**Whole-cell proteome of mouse embryonic stem cells carrying an ARID1A auxin degron (rows 1–451 of 7228)**

Mouse E14TG2a.4 embryonic stem cells, grown with LIF, had both copies of the ARID1A gene tagged with a mini auxin-inducible degron and GFP, and also expressed the plant F-box protein TIR1. Adding an auxin analogue makes TIR1 target the tagged ARID1A for rapid proteasomal destruction. ARID1A is a DNA-binding subunit of SWI/SNF (BAF) chromatin remodelling complexes and a frequently mutated tumour suppressor. This page pools whole-cell lysates taken before and after two hours of auxin treatment, so it describes the general protein make-up of these stem cells rather than the effect of losing ARID1A.

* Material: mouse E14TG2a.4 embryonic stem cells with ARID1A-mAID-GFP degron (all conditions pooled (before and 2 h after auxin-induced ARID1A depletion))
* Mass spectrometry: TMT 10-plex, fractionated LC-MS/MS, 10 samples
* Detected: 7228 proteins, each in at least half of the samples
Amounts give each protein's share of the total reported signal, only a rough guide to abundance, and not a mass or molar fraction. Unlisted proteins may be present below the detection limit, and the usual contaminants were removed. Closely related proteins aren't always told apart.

rank,gene,protein name,share (%)
1,Hist1h2bp/H2bc12/H2bc3/…,Histone H2B type 1-P,1.5
2,Eef1a1,Elongation factor 1-alpha 1,0.98
3,H3c2,Histone H3.2,0.72
4,H4c1,Histone H4,0.71
5,Hspa8,Heat shock cognate 71 kDa protein,0.64
6,Hsp90ab1,Heat shock protein HSP 90-beta,0.52
7,Actb,"Actin, cytoplasmic 1",0.5
8,Tubb4b/Tubb4a,Tubulin beta-4B chain,0.46
9,Trim28,Transcription intermediary factor 1-beta,0.45
10,Ncl,Nucleolin,0.41
11,Eef2,Elongation factor 2,0.4
12,Tuba1a,Tubulin alpha-1A chain,0.4
13,Gapdh,Glyceraldehyde-3-phosphate dehydrogenase,0.37
14,Hspd1,"60 kDa heat shock protein, mitochondrial",0.37
15,Eno1,Alpha-enolase,0.36
16,H2ax,Histone H2AX,0.33
17,Hsp90aa1,Heat shock protein HSP 90-alpha,0.32
18,Stip1,Stress-induced-phosphoprotein 1,0.3
19,Hspa4,Heat shock 70 kDa protein 4,0.3
20,Top2a,DNA topoisomerase 2-alpha,0.28
21,Dync1h1,Cytoplasmic dynein 1 heavy chain 1,0.28
22,Npm1,Nucleophosmin,0.24
23,Flnb,Filamin-B,0.23
24,Pkm,Pyruvate kinase PKM,0.23
25,Mybbp1a,Myb-binding protein 1A,0.23
26,Ddx21,Nucleolar RNA helicase 2,0.22
27,Rpl3,Large ribosomal subunit protein uL3,0.22
28,Eif4a1,Eukaryotic initiation factor 4A-I,0.22
29,Atp5f1b,"ATP synthase F(1) complex catalytic subunit beta, mitochondrial",0.22
30,Tkt,Transketolase,0.21
31,Rps3a,Small ribosomal subunit protein eS1,0.21
32,Rpl4,Large ribosomal subunit protein uL4,0.21
33,Msh6,DNA mismatch repair protein Msh6,0.21
34,Nasp,Nuclear autoantigenic sperm protein,0.21
35,Uba1,Ubiquitin-like modifier-activating enzyme 1,0.2
36,Rps4x,Small ribosomal subunit protein eS4,0.2
37,Actn4,Alpha-actinin-4,0.2
38,Atp5f1a,"ATP synthase F(1) complex subunit alpha, mitochondrial",0.2
39,Ppia,Peptidyl-prolyl cis-trans isomerase A,0.2
40,Set,Protein SET,0.19
41,Ddx5,Probable ATP-dependent RNA helicase DDX5,0.19
42,Sptan1,"Spectrin alpha chain, non-erythrocytic 1",0.19
43,Hnrnpu,Heterogeneous nuclear ribonucleoprotein U,0.19
44,Flna,Filamin-A,0.19
45,Prdx1,Peroxiredoxin-1,0.19
46,Cltc,Clathrin heavy chain 1,0.19
47,Snrnp200,U5 small nuclear ribonucleoprotein 200 kDa helicase,0.18
48,Rpl7a,Large ribosomal subunit protein eL8,0.18
49,Hspa9,"Stress-70 protein, mitochondrial",0.18
50,Eif3a,Eukaryotic translation initiation factor 3 subunit A,0.17
51,H1-4,Histone H1.4,0.17
52,Rps5,Small ribosomal subunit protein uS7,0.17
53,Sptbn1,"Spectrin beta chain, non-erythrocytic 1",0.17
54,Rps27a/Uba52/Ubb/…,Ubiquitin-ribosomal protein eS31 fusion protein,0.17
55,Gart,Trifunctional purine biosynthetic protein adenosine-3,0.17
56,Ipo5,Importin-5,0.17
57,Tpr,Nucleoprotein TPR,0.16
58,Xpo1,Exportin-1,0.16
59,Cct4,T-complex protein 1 subunit delta,0.16
60,Fkbp4,Peptidyl-prolyl cis-trans isomerase FKBP4,0.16
61,Cct2,T-complex protein 1 subunit beta,0.16
62,Cfl1,Cofilin-1,0.16
63,Rplp0,Large ribosomal subunit protein uL10,0.16
64,Hspe1,"10 kDa heat shock protein, mitochondrial",0.16
65,Ywhae,14-3-3 protein epsilon,0.16
66,Aldoa,Fructose-bisphosphate aldolase A,0.16
67,Igf2bp1,Insulin-like growth factor 2 mRNA-binding protein 1,0.16
68,Eef1g,Elongation factor 1-gamma,0.16
69,Hspb1,Heat shock protein beta-1,0.16
70,Rif1,Telomere-associated protein RIF1,0.16
71,Eprs1,Bifunctional glutamate/proline--tRNA ligase,0.16
72,Mcm3,DNA replication licensing factor MCM3,0.16
73,Lmnb1,Lamin-B1,0.16
74,Fasn,Fatty acid synthase,0.15
75,Hnrnpm,Heterogeneous nuclear ribonucleoprotein M,0.15
76,Vcp,Transitional endoplasmic reticulum ATPase,0.15
77,Ranbp2,E3 SUMO-protein ligase RanBP2,0.15
78,Acly,ATP-citrate synthase,0.15
79,Rps3,Small ribosomal subunit protein uS3,0.15
80,Hnrnpa0,Heterogeneous nuclear ribonucleoprotein A0,0.15
81,Msh2,DNA mismatch repair protein Msh2,0.15
82,Myh9,Myosin-9,0.14
83,Rpl7,Large ribosomal subunit protein uL30,0.14
84,Canx,Calnexin,0.14
85,Hnrnpk,Heterogeneous nuclear ribonucleoprotein K,0.14
86,Ahcy,Adenosylhomocysteinase,0.14
87,Eif4g1,Eukaryotic translation initiation factor 4 gamma 1,0.14
88,Hnrnpa2b1,Heterogeneous nuclear ribonucleoproteins A2/B1,0.14
89,Mthfd1,"C-1-tetrahydrofolate synthase, cytoplasmic",0.14
90,Mdh2,"Malate dehydrogenase, mitochondrial",0.14
91,Macf1,"Microtubule-actin cross-linking factor 1, isoforms 1/2/3/4",0.14
92,P4hb,Protein disulfide-isomerase,0.14
93,Prpf8,Pre-mRNA-processing-splicing factor 8,0.14
94,Pdia3,Protein disulfide-isomerase A3,0.14
95,Sfpq,"Splicing factor, proline- and glutamine-rich",0.14
96,Rpl6,Large ribosomal subunit protein eL6,0.14
97,Hsp90b1,Endoplasmin,0.13
98,Hspa5,Endoplasmic reticulum chaperone BiP,0.13
99,Lrpprc,"Leucine-rich PPR motif-containing protein, mitochondrial",0.13
100,Rpl15,Large ribosomal subunit protein eL15,0.13
101,Rpl32,Large ribosomal subunit protein eL32,0.13
102,Pgam1,Phosphoglycerate mutase 1,0.13
103,Tln1,Talin-1,0.13
104,Rpl5,Large ribosomal subunit protein uL18,0.13
105,Rpl18a,Large ribosomal subunit protein eL20,0.13
106,Cct5,T-complex protein 1 subunit epsilon,0.13
107,Rps13,Small ribosomal subunit protein uS15,0.13
108,Uba2,SUMO-activating enzyme subunit 2,0.12
109,Cad,Multifunctional protein CAD,0.12
110,Rpl21,Large ribosomal subunit protein eL21,0.12
111,Ldha,L-lactate dehydrogenase A chain,0.12
112,Cct8,T-complex protein 1 subunit theta,0.12
113,Ssb,Lupus La protein homolog,0.12
114,Akap12,A-kinase anchor protein 12,0.12
115,Gdi2,Rab GDP dissociation inhibitor beta,0.12
116,Rps2,Small ribosomal subunit protein uS5,0.12
117,Cand1,Cullin-associated NEDD8-dissociated protein 1,0.12
118,Nudc,Nuclear migration protein nudC,0.12
119,Eif5a,Eukaryotic translation initiation factor 5A-1,0.12
120,Rpl8,Large ribosomal subunit protein uL2,0.12
121,Pcna,Proliferating cell nuclear antigen,0.12
122,Rack1,Small ribosomal subunit protein RACK1,0.12
123,Hnrnpab,Heterogeneous nuclear ribonucleoprotein A/B,0.12
124,Pabpc1,Polyadenylate-binding protein 1,0.12
125,Fscn1,Fascin,0.12
126,Rpl13a,Large ribosomal subunit protein uL13,0.12
127,Trip12,E3 ubiquitin-protein ligase TRIP12,0.12
128,Akr1b1,Aldo-keto reductase family 1 member B1,0.12
129,Shmt2,"Serine hydroxymethyltransferase, mitochondrial",0.12
130,Aars1,"Alanine--tRNA ligase, cytoplasmic",0.12
131,Chd4,Chromodomain-helicase-DNA-binding protein 4,0.12
132,Vim,Vimentin,0.12
133,Slc25a4,ADP/ATP translocase 1,0.12
134,Cacybp,Calcyclin-binding protein,0.12
135,Cct6a,T-complex protein 1 subunit zeta,0.12
136,Rps9,Small ribosomal subunit protein uS4,0.12
137,Sf3b1,Splicing factor 3B subunit 1,0.11
138,Calr,Calreticulin,0.11
139,Ppp2r1a,Serine/threonine-protein phosphatase 2A 65 kDa regulatory subunit A alpha isoform,0.11
140,Syncrip,Heterogeneous nuclear ribonucleoprotein Q,0.11
141,Iqgap1,Ras GTPase-activating-like protein IQGAP1,0.11
142,Dhx15,ATP-dependent RNA helicase DHX15,0.11
143,Rps16,Small ribosomal subunit protein uS9,0.11
144,Mki67,Proliferation marker protein Ki-67,0.11
145,Rps17,Small ribosomal subunit protein eS17,0.11
146,Psmd2,26S proteasome non-ATPase regulatory subunit 2,0.11
147,Rpl35a,Large ribosomal subunit protein eL33,0.11
148,Rpl13,Large ribosomal subunit protein eL13,0.11
149,Kars1,Lysine--tRNA ligase,0.11
150,Rpl28,Large ribosomal subunit protein eL28,0.11
151,Rcc2,Protein RCC2,0.11
152,Eif3c,Eukaryotic translation initiation factor 3 subunit C,0.11
153,Impdh2,Inosine-5'-monophosphate dehydrogenase 2,0.11
154,Mcm6,DNA replication licensing factor MCM6,0.11
155,Hsph1,Heat shock protein 105 kDa,0.11
156,Ran/Rasl2-9,GTP-binding nuclear protein Ran,0.11
157,Cct3,T-complex protein 1 subunit gamma,0.11
158,Pdcd11,Protein RRP5 homolog,0.11
159,Khsrp,Far upstream element-binding protein 2,0.11
160,Rplp2,Large ribosomal subunit protein P2,0.11
161,Pgk1,Phosphoglycerate kinase 1,0.11
162,Supt16h,FACT complex subunit SPT16,0.11
163,Usp9x,Ubiquitin carboxyl-terminal hydrolase 9X,0.11
164,Rps10,Small ribosomal subunit protein eS10,0.11
165,Gspt1,Eukaryotic peptide chain release factor GTP-binding subunit ERF3A,0.11
166,Cse1l,Exportin-2,0.1
167,Mcm7,DNA replication licensing factor MCM7,0.1
168,Tcp1,T-complex protein 1 subunit alpha,0.1
169,Map4,Microtubule-associated protein 4,0.1
170,Sae1,SUMO-activating enzyme subunit 1,0.1
171,Ddx39a,ATP-dependent RNA helicase DDX39A,0.1
172,Usp7,Ubiquitin carboxyl-terminal hydrolase 7,0.1
173,Vars1,Valine--tRNA ligase,0.1
174,Dhx9,ATP-dependent RNA helicase A,0.1
175,Kpnb1,Importin subunit beta-1,0.1
176,Hnrnpc,Heterogeneous nuclear ribonucleoproteins C1/C2,0.1
177,Rps18,Small ribosomal subunit protein uS13,0.1
178,Rpl31,Large ribosomal subunit protein eL31,0.099
179,Ipo7,Importin-7,0.098
180,Atic,Bifunctional purine biosynthesis protein ATIC,0.098
181,Rpsa,Small ribosomal subunit protein uS2,0.098
182,Nsun2,RNA cytosine C(5)-methyltransferase NSUN2,0.098
183,Anp32a,Acidic leucine-rich nuclear phosphoprotein 32 family member A,0.097
184,Rps19,Small ribosomal subunit protein eS19,0.097
185,Ddb1,DNA damage-binding protein 1,0.097
186,Tcof1,Treacle protein,0.097
187,Serbp1,SERPINE1 mRNA-binding protein 1,0.096
188,Tufm,"Elongation factor Tu, mitochondrial",0.096
189,Pcbp2,Poly(rC)-binding protein 2,0.096
190,Asns,Asparagine synthetase [glutamine-hydrolyzing],0.095
191,Smc2,Structural maintenance of chromosomes protein 2,0.095
192,Lig1,DNA ligase 1,0.095
193,Utp20,Small subunit processome component 20 homolog,0.095
194,Nedd4,E3 ubiquitin-protein ligase NEDD4,0.095
195,Snrnp70,U1 small nuclear ribonucleoprotein 70 kDa,0.094
196,Mcm2,DNA replication licensing factor MCM2,0.094
197,Cct7,T-complex protein 1 subunit eta,0.093
198,Plec,Plectin,0.093
199,Eif2s2,Eukaryotic translation initiation factor 2 subunit 2,0.093
200,Nop56,Nucleolar protein 56,0.093
201,Vdac1,Non-selective voltage-gated ion channel VDAC1,0.092
202,Lars1,"Leucine--tRNA ligase, cytoplasmic",0.092
203,Hnrnpa3,Heterogeneous nuclear ribonucleoprotein A3,0.092
204,Lap3,Cytosol aminopeptidase,0.092
205,Hnrnpl,Heterogeneous nuclear ribonucleoprotein L,0.091
206,Psmd1,26S proteasome non-ATPase regulatory subunit 1,0.091
207,Mcm4,DNA replication licensing factor MCM4,0.091
208,Rbbp7,Histone-binding protein RBBP7,0.091
209,Yars1,"Tyrosine--tRNA ligase, cytoplasmic",0.09
210,Pa2g4,Proliferation-associated protein 2G4,0.09
211,Dnajc7,DnaJ homolog subfamily C member 7,0.09
212,Vcl,Vinculin,0.09
213,Hdlbp,Vigilin,0.089
214,Psma1,Proteasome subunit alpha type-1,0.089
215,Glud1,"Glutamate dehydrogenase 1, mitochondrial",0.089
216,Kpna2,Importin subunit alpha-1,0.089
217,Rpl27a,Large ribosomal subunit protein uL15,0.089
218,Matr3,Matrin-3,0.089
219,Hnrnpd,Heterogeneous nuclear ribonucleoprotein D0,0.087
220,Ddx3y,ATP-dependent RNA helicase DDX3Y,0.086
221,Parp1,Poly [ADP-ribose] polymerase 1,0.086
222,Ktn1,Kinectin,0.085
223,Myh10,Myosin-10,0.085
224,Rars1,"Arginine--tRNA ligase, cytoplasmic",0.085
225,Prdx6,Peroxiredoxin-6,0.085
226,Ass1,Argininosuccinate synthase,0.085
227,Hmgb1,High mobility group protein B1,0.084
228,Psmd11,26S proteasome non-ATPase regulatory subunit 11,0.084
229,Numa1,Nuclear mitotic apparatus protein 1,0.083
230,Atp1a1,Sodium/potassium-transporting ATPase subunit alpha-1,0.083
231,Smarca5,SWI/SNF-related matrix-associated actin-dependent regulator of chromatin subfamily A member 5,0.083
232,Thrap3,Thyroid hormone receptor-associated protein 3,0.083
233,Hells,Lymphocyte-specific helicase,0.083
234,Smc1a,Structural maintenance of chromosomes protein 1A,0.083
235,Psmd12,26S proteasome non-ATPase regulatory subunit 12,0.082
236,Mcm5,DNA replication licensing factor MCM5,0.082
237,Phb2,Prohibitin-2,0.082
238,Rpl10,Large ribosomal subunit protein uL16,0.082
239,Hyou1,Hypoxia up-regulated protein 1,0.081
240,Glrx3,Glutaredoxin-3,0.081
241,Rpl11,Large ribosomal subunit protein uL5,0.08
242,Rpl10a,Large ribosomal subunit protein uL1,0.08
243,Nup98,Nuclear pore complex protein Nup98-Nup96,0.08
244,Csde1,Cold shock domain-containing protein E1,0.079
245,Ap2b1,AP-2 complex subunit beta,0.078
246,Hcfc1,Host cell factor 1,0.078
247,Eftud2,116 kDa U5 small nuclear ribonucleoprotein component,0.078
248,Sf3b3,Splicing factor 3B subunit 3,0.078
249,Naa15,"N-alpha-acetyltransferase 15, NatA auxiliary subunit",0.078
250,Pfn1,Profilin-1,0.077
251,Hmgb2,High mobility group protein B2,0.077
252,Paics,Bifunctional phosphoribosylaminoimidazole carboxylase/phosphoribosylaminoimidazole succinocarboxamide synthetase,0.077
253,Dnmt1,DNA (cytosine-5)-methyltransferase 1,0.076
254,Gpi,Glucose-6-phosphate isomerase,0.076
255,Polr2a,DNA-directed RNA polymerase II subunit RPB1,0.076
256,Ckap5,Cytoskeleton-associated protein 5,0.075
257,Prdx4,Peroxiredoxin-4,0.075
258,Rps11,Small ribosomal subunit protein uS17,0.075
259,Park7,Parkinson disease protein 7 homolog,0.075
260,Gcn1,Stalled ribosome sensor GCN1,0.075
261,Mtrex,Exosome RNA helicase MTR4,0.075
262,Ppid,Peptidyl-prolyl cis-trans isomerase D,0.074
263,Rps7,Small ribosomal subunit protein eS7,0.074
264,Fbl,rRNA 2'-O-methyltransferase fibrillarin,0.074
265,Atp2a2,Sarcoplasmic/endoplasmic reticulum calcium ATPase 2,0.074
266,Upf1,Regulator of nonsense transcripts 1,0.073
267,Dars1,"Aspartate--tRNA ligase, cytoplasmic",0.073
268,Aco2,"Aconitate hydratase, mitochondrial",0.073
269,Gars1,Glycine--tRNA ligase,0.073
270,Hnrnph1,Heterogeneous nuclear ribonucleoprotein H,0.072
271,Eif2s1,Eukaryotic translation initiation factor 2 subunit 1,0.072
272,Ywhaz,14-3-3 protein zeta/delta,0.072
273,Supt5h,Transcription elongation factor SPT5,0.072
274,Ckb,Creatine kinase B-type,0.072
275,Smc3,Structural maintenance of chromosomes protein 3,0.072
276,Huwe1,E3 ubiquitin-protein ligase HUWE1,0.072
277,L1td1,LINE-1 type transposase domain-containing protein 1,0.071
278,Nme2,Nucleoside diphosphate kinase B,0.071
279,Smarcc1,SWI/SNF complex subunit SMARCC1,0.071
280,Iars1,"Isoleucine--tRNA ligase, cytoplasmic",0.071
281,Banf1,Barrier-to-autointegration factor,0.071
282,Ywhag,14-3-3 protein gamma,0.071
283,Gmps,GMP synthase [glutamine-hydrolyzing],0.07
284,Psmc5,26S proteasome regulatory subunit 8,0.07
285,Taldo1,Transaldolase,0.07
286,Psip1,PC4 and SFRS1-interacting protein,0.07
287,Eif2s3x,"Eukaryotic translation initiation factor 2 subunit 3, X-linked",0.07
288,Supt6h,Transcription elongation factor SPT6,0.07
289,Rpl17,Large ribosomal subunit protein uL22,0.069
290,Aldh2,"Aldehyde dehydrogenase, mitochondrial",0.069
291,Uqcrc1,"Cytochrome b-c1 complex subunit 1, mitochondrial",0.069
292,Eef1d,Elongation factor 1-delta,0.069
293,Dis3,Exosome complex exonuclease RRP44,0.068
294,Eif3b,Eukaryotic translation initiation factor 3 subunit B,0.068
295,Eif5b,Eukaryotic translation initiation factor 5B,0.068
296,Hnrnpf,Heterogeneous nuclear ribonucleoprotein F,0.068
297,Ezr,Ezrin,0.068
298,Ckap4,Cytoskeleton-associated protein 4,0.068
299,Dpp3,Dipeptidyl peptidase 3,0.068
300,St13,Hsc70-interacting protein,0.067
301,Srrt,Serrate RNA effector molecule homolog,0.067
302,Prmt1,Protein arginine N-methyltransferase 1,0.067
303,Ctnna1,Catenin alpha-1,0.067
304,Cul4b,Cullin-4B,0.067
305,H1-5,Histone H1.5,0.067
306,Sod1,Superoxide dismutase [Cu-Zn],0.067
307,Stmn2,Stathmin-2,0.067
308,Pdia4,Protein disulfide-isomerase A4,0.067
309,Eif5,Eukaryotic translation initiation factor 5,0.066
310,Rpl27,Large ribosomal subunit protein eL27,0.066
311,Tjp2,Tight junction protein 2,0.066
312,Cnot1,CCR4-NOT transcription complex subunit 1,0.066
313,Caprin1,Caprin-1,0.066
314,Ddx18,ATP-dependent RNA helicase DDX18,0.066
315,Pds5a,Sister chromatid cohesion protein PDS5 homolog A,0.065
316,Rps8,Small ribosomal subunit protein eS8,0.065
317,Rad23b,UV excision repair protein RAD23 homolog B,0.065
318,Ubr4,E3 ubiquitin-protein ligase UBR4,0.065
319,Etfa,"Electron transfer flavoprotein subunit alpha, mitochondrial",0.064
320,Lbr,Delta(14)-sterol reductase LBR,0.064
321,Ptbp1,Polypyrimidine tract-binding protein 1,0.064
322,Smc4,Structural maintenance of chromosomes protein 4,0.063
323,Psmc6,26S proteasome regulatory subunit 10B,0.063
324,Ptma,Prothymosin alpha,0.063
325,Rps15,Small ribosomal subunit protein uS19,0.063
326,Npepps,Puromycin-sensitive aminopeptidase,0.063
327,Rbm25,RNA-binding protein 25,0.063
328,Ddx17,Probable ATP-dependent RNA helicase DDX17,0.063
329,Ptges3,Prostaglandin E synthase 3,0.063
330,Trap1,"Heat shock protein 75 kDa, mitochondrial",0.062
331,Nono,Non-POU domain-containing octamer-binding protein,0.062
332,Copa,Coatomer subunit alpha,0.062
333,Actn1,Alpha-actinin-1,0.062
334,Nup133,Nuclear pore complex protein Nup133,0.062
335,Pfas,Phosphoribosylformylglycinamidine synthase,0.062
336,Etf1,Eukaryotic peptide chain release factor subunit 1,0.062
337,Sugt1,Protein SGT1 homolog,0.061
338,Rpn1,Dolichyl-diphosphooligosaccharide--protein glycosyltransferase subunit 1,0.061
339,Eif3l,Eukaryotic translation initiation factor 3 subunit L,0.061
340,Psmc2,26S proteasome regulatory subunit 7,0.061
341,Eif4a3,Eukaryotic initiation factor 4A-III,0.061
342,Rpl23a,Large ribosomal subunit protein uL23,0.061
343,Atxn10,Ataxin-10,0.061
344,Rpl34,Large ribosomal subunit protein eL34,0.061
345,Ddx46,Probable ATP-dependent RNA helicase DDX46,0.061
346,Thop1,Thimet oligopeptidase,0.061
347,Kif11,Kinesin-like protein KIF11,0.061
348,Gnl3,Guanine nucleotide-binding protein-like 3,0.06
349,Cdc5l,Cell division cycle 5-like protein,0.06
350,Got2,"Aspartate aminotransferase, mitochondrial",0.06
351,Snd1,Staphylococcal nuclease domain-containing protein 1,0.06
352,Nolc1,Nucleolar and coiled-body phosphoprotein 1,0.06
353,Lyar,Cell growth-regulating nucleolar protein,0.06
354,Sin3a,Paired amphipathic helix protein Sin3a,0.06
355,Adh5,Alcohol dehydrogenase class-3,0.06
356,Ola1,Obg-like ATPase 1,0.06
357,Fh,"Fumarate hydratase, mitochondrial",0.06
358,Abcf2,ATP-binding cassette sub-family F member 2,0.059
359,Ubtf,Nucleolar transcription factor 1,0.059
360,Eif3d,Eukaryotic translation initiation factor 3 subunit D,0.059
361,Hdgf,Hepatoma-derived growth factor,0.059
362,Psmd3,26S proteasome non-ATPase regulatory subunit 3,0.059
363,Srrm2,Serine/arginine repetitive matrix protein 2,0.059
364,Phb1,Prohibitin 1,0.059
365,Rsl1d1,Ribosomal L1 domain-containing protein 1,0.058
366,Psma2,Proteasome subunit alpha type-2,0.058
367,Nat10,RNA cytidine acetyltransferase,0.058
368,Umps,Uridine 5'-monophosphate synthase,0.058
369,Psmc3,26S proteasome regulatory subunit 6A,0.058
370,Rbm14,RNA-binding protein 14,0.058
371,Ogdh,2-oxoglutarate dehydrogenase complex component E1,0.058
372,Tbl3,Transducin beta-like protein 3,0.058
373,Api5,Apoptosis inhibitor 5,0.058
374,Ilf3,Interleukin enhancer-binding factor 3,0.058
375,Dnaja1,DnaJ homolog subfamily A member 1,0.058
376,Ap2a1,AP-2 complex subunit alpha-1,0.057
377,Mta2,Metastasis-associated protein MTA2,0.057
378,Tdh,"L-threonine 3-dehydrogenase, mitochondrial",0.057
379,G3bp1,Ras GTPase-activating protein-binding protein 1,0.057
380,Septin7,Septin-7,0.057
381,Rbmxl1,"RNA binding motif protein, X-linked-like-1",0.057
382,Gtpbp4,GTP-binding protein 4,0.057
383,Copb2,Coatomer subunit beta',0.057
384,Tpt1,Translationally-controlled tumor protein,0.057
385,Rtcb,RNA-splicing ligase RtcB homolog,0.057
386,Rps23,Small ribosomal subunit protein uS12,0.057
387,Ganab,Neutral alpha-glucosidase AB,0.057
388,Ddx1,ATP-dependent RNA helicase DDX1,0.057
389,Rrp12,RRP12-like protein,0.056
390,Farsb,Phenylalanine--tRNA ligase beta subunit,0.056
391,Rps6,Small ribosomal subunit protein eS6,0.056
392,Nup93,Nuclear pore complex protein Nup93,0.056
393,Acadm,"Medium-chain specific acyl-CoA dehydrogenase, mitochondrial",0.056
394,Vapa,Vesicle-associated membrane protein-associated protein A,0.056
395,Abce1,ATP-binding cassette sub-family E member 1,0.056
396,Rpl14,Large ribosomal subunit protein eL14,0.056
397,Idh1,Isocitrate dehydrogenase [NADP] cytoplasmic,0.055
398,Pdcd6ip,Programmed cell death 6-interacting protein,0.055
399,Kif5b,Kinesin-1 heavy chain,0.055
400,Mars1,"Methionine--tRNA ligase, cytoplasmic",0.055
401,Rpl30,Large ribosomal subunit protein eL30,0.055
402,Rpl9,Large ribosomal subunit protein uL6,0.055
403,Cap1,Adenylyl cyclase-associated protein 1,0.055
404,Pspc1,Paraspeckle component 1,0.055
405,Rrm1,Ribonucleoside-diphosphate reductase large subunit,0.054
406,Psma7,Proteasome subunit alpha type-7,0.054
407,Tnpo1,Transportin-1,0.054
408,Mthfd1l,"Monofunctional C1-tetrahydrofolate synthase, mitochondrial",0.054
409,Rps25,Small ribosomal subunit protein eS25,0.054
410,Eif4g2,Eukaryotic translation initiation factor 4 gamma 2,0.054
411,Rpa1,Replication protein A 70 kDa DNA-binding subunit,0.054
412,Eif2a,Eukaryotic translation initiation factor 2A,0.054
413,Rps6ka1,Ribosomal protein S6 kinase alpha-1,0.053
414,Strap,Serine-threonine kinase receptor-associated protein,0.053
415,Rplp1,Large ribosomal subunit protein P1,0.053
416,Sf3a1,Splicing factor 3A subunit 1,0.053
417,Hadha,"Trifunctional enzyme subunit alpha, mitochondrial",0.053
418,Ruvbl1,RuvB-like 1,0.053
419,Tardbp,TAR DNA-binding protein 43,0.053
420,Ctnnd1,Catenin delta-1,0.053
421,Mtco2,Cytochrome c oxidase subunit 2,0.052
422,Psmc4,26S proteasome regulatory subunit 6B,0.052
423,Ncapd2,Condensin complex subunit 1,0.052
424,Srsf2,Serine/arginine-rich splicing factor 2,0.052
425,Pitrm1,"Presequence protease, mitochondrial",0.052
426,Rpl36a,Large ribosomal subunit protein eL42,0.052
427,Ash2l,Set1/Ash2 histone methyltransferase complex subunit ASH2,0.052
428,Rpl19,Large ribosomal subunit protein eL19,0.052
429,Usp5,Ubiquitin carboxyl-terminal hydrolase 5,0.052
430,Rpl26,Large ribosomal subunit protein uL24,0.052
431,Ppa1,Inorganic pyrophosphatase,0.052
432,Birc6,Dual E2 ubiquitin-conjugating enzyme/E3 ubiquitin-protein ligase BIRC6,0.051
433,Elp1,Elongator complex protein 1,0.051
434,Mapre1,Microtubule-associated protein RP/EB family member 1,0.051
435,Nme1,Nucleoside diphosphate kinase A,0.051
436,Rangap1,Ran GTPase-activating protein 1,0.051
437,Adrm1,Proteasomal ubiquitin receptor ADRM1,0.051
438,Ssrp1,FACT complex subunit SSRP1,0.051
439,Eef1b,Elongation factor 1-beta,0.051
440,H1-2,Histone H1.2,0.051
441,Sall4,Sal-like protein 4,0.051
442,Psmc1,26S proteasome regulatory subunit 4,0.051
443,Dnmt3a,DNA (cytosine-5)-methyltransferase 3A,0.051
444,Mov10,Putative helicase MOV-10,0.051
445,Tsr1,Pre-rRNA-processing protein TSR1 homolog,0.051
446,Diaph1,Protein diaphanous homolog 1,0.051
447,Tars1,"Threonine--tRNA ligase 1, cytoplasmic",0.051
448,Prrc2c,Protein PRRC2C,0.05
449,Copb1,Coatomer subunit beta,0.05
450,U2af2,Splicing factor U2AF 65 kDa subunit,0.05
451,Tpi1,Triosephosphate isomerase,0.05

The most abundant proteins are core histones, translation elongation factors, chaperones of the HSP70 and HSP90 families, cytoskeletal actin and tubulin, and nucleolar proteins such as nucleolin and nucleophosmin. The corepressor TRIM28, topoisomerase 2-alpha and the histone chaperone NASP also rank high, in keeping with rapidly dividing pluripotent cells.